SNX32 (Sorting nexin) in Gallus gallus

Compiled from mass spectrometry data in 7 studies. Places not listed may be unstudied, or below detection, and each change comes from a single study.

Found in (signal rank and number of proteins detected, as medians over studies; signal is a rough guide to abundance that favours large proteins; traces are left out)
  midbrain [rank 710 of 5800 (1 study)]
  chondrogenic micromass culture [rank 1000 of 5900 (1 study)]
  embryonic fibroblasts [rank 650 of 2300 (1 study)]
  DT40 cells [rank 1200 of 4100 (1 study)]
  brain [rank 1500 of 6300 (1 study)]
  liver [rank 1800 of 5300 (1 study)]
  bursa of Fabricius (Gallus gallus with Reticuloendotheliosis virus) [rank 2600 of 5600 (1 study)]

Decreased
  chondrogenic micromass cultures from chicken embryonic limb bud chondroprogenitor cells | day 6 vs day 1 of chondrogenic culture | 1.6-fold (n=3)